== Rattus norvegicus Serine/threonine-protein kinase PLK1 (Plk1) [Q62673] ==

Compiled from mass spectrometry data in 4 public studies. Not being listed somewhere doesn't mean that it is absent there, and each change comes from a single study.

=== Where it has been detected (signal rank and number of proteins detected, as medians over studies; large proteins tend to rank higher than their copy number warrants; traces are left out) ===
• heart primordium | #1300 of 7200 (1 study)
• primitive heart tube | #1900 of 7100 (1 study)
• INS-1 832/13 cells | #1300 of 3200 (1 study)
• INS-1E cells | #5200 of 10000 (1 study)

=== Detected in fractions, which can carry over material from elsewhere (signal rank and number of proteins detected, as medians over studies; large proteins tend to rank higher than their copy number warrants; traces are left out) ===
• INS-1E cells, nucleus | #2600 of 9300 (1 study)

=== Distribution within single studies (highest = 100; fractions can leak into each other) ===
• fractions of INS-1E cells: nucleus 100, membranes 51, cytoplasm 33, whole 31

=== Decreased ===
• thapsigargin 200 nM (4 h) vs untreated, in rat INS-1E insulinoma cells: 1.8-fold (n=2)
• thapsigargin 200 nM (16 h) vs untreated, in rat INS-1E insulinoma cells: 1.7-fold (n=2)
• thapsigargin 200 nM (24 h) vs untreated, in rat INS-1E insulinoma cells: 1.8-fold (n=2)
• palmitate 0.4 mM (24 h) vs untreated, in rat INS-1E insulinoma cells: 1.9-fold (n=2)

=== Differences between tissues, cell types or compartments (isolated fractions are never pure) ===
• nucleus vs total lysate, in Rattus norvegicus INS-1E cells: 3.1-fold higher (n=3)